== CD630_08980 – UPF0371 protein CD630_08980 in Clostridioides difficile ==

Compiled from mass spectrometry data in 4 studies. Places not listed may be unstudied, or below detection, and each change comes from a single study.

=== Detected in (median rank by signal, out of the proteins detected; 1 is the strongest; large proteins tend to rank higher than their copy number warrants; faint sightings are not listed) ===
* cultured cells (Clostridioides difficile with Agathobacter rectalis) | rank 520 of 1700 (1 study)
* cultured cells | rank 560 of 1600 (3 studies, 510 to 700)

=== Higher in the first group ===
* spores of Clostridioides difficile 630 vs vegetative cells of Clostridioides difficile 630 grown in culture | spores vs vegetative cells | 2.8-fold (n=3)